Title: PC 46:7

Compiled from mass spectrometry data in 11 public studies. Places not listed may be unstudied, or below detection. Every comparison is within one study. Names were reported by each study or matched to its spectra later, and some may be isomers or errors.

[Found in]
• basal ganglia (Mus musculus) | 2 studies
• cerebellum (Mus musculus) | 2 studies
• hypothalamus (Mus musculus) | 2 studies
• medulla (Mus musculus) | 2 studies
• midbrain (Mus musculus) | 2 studies
• pons (Mus musculus) | 2 studies
• thalamus (Mus musculus) | 2 studies
• skeletal muscle (Danio rerio) | 1 study
• BT-549 cells (Homo sapiens) | 1 study
• 22Rv1 cells (Homo sapiens) | 1 study
• foreskin fibroblasts (Homo sapiens) | 1 study
• foreskin fibroblasts (Homo sapiens with Human betaherpesvirus 5) | 1 study
• sciatic nerve (Mus musculus) | 1 study
• kidney (Mus musculus) | 1 study
• cerebral cortex (Mus musculus) | 1 study
• olfactory bulb (Mus musculus) | 1 study
• liver (Mus musculus) | 1 study
• blood serum (Rattus norvegicus) | 1 study
• hippocampus (Rattus norvegicus) | 1 study

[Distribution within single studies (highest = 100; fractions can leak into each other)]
• Mus musculus: medulla 100, thalamus 94, pons 90, midbrain 67, down to hippocampus 2

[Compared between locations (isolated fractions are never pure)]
• brain regions of 92-week-old wild-type C57BL/6N mice | cerebellum vs cerebral cortex | 3.8× higher (n=16)
• brain regions of 92-week-old wild-type C57BL/6N mice | hippocampus vs cerebral cortex | 3.2× lower (n=16)